== CSDE1 (Cold shock domain containing E1), Bos taurus ==

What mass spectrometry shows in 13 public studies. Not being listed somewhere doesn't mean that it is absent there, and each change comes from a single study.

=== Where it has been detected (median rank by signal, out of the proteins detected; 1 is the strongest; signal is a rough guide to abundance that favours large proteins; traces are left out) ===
• MDBK cells  rank 120 of 3100 (1 study)
• MDBK cells (Bos taurus with Caprine alphaherpesvirus 1)  rank 150 of 3100 (1 study)
• myoblasts  rank 340 of 4800 (1 study)
• arcuate nucleus  rank 690 of 4300 (1 study)
• corpus luteum  rank 460 of 1700 (1 study)
• rumen epithelium  rank 630 of 3000 (1 study)
• endometrial epithelial cells  rank 500 of 1700 (1 study)
• kidney  rank 970 of 5200 (1 study)
• blastocyst  rank 850 of 2200 (2 studies, 680 to 1000)
• granulosa cells  rank 1300 of 4100 (1 study)
• anterior pituitary  rank 1400 of 3800 (1 study)
• testis  rank 1500 of 4400 (1 study)
• submandibular gland  rank 2000 of 3100 (1 study)

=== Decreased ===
• pregnancy month >7 vs month 1-2 [corpus luteum of German Fleckvieh dairy cows]: 1.8-fold (n=8)
• conventional differentiation medium vs undifferentiated myoblasts in myoblast medium [primary bovine myoblast lines derived from skeletal muscle and expanded in culture]: 1.9-fold (n=2)